# CHLRE_16g693202v5 – assimilatory sulfite reductase (ferredoxin) in Chlamydomonas reinhardtii

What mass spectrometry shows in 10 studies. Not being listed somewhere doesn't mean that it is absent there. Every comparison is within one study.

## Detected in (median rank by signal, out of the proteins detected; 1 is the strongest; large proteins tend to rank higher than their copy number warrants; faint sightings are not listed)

• cultured cells [rank 860 of 3500 (8 studies, middle half 700 to 1400)]

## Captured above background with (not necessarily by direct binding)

• anti-HA pull-downs from Chlamydomonas reinhardtii cells | HA-tagged uL5 pull-down (chloramphenicol) vs untagged control pull-down | 8.2-fold (n=3)
• anti-HA pull-downs from Chlamydomonas reinhardtii cells | HA-tagged uS3 pull-down (chloramphenicol) vs wild-type untagged control pull-down | quantified only in uS3 chloramphenicol (n=3)
• anti-HA pull-downs of plastid ribosomes (uL5c-HA) from Chlamydomonas reinhardtii CC-1690 cells vs anti-HA pull-downs from Chlamydomonas reinhardtii CC-1690 cells without HA-tagged protein | uL5c-HA pull-down vs untagged control, both at 25 °C | 35-fold (n=3)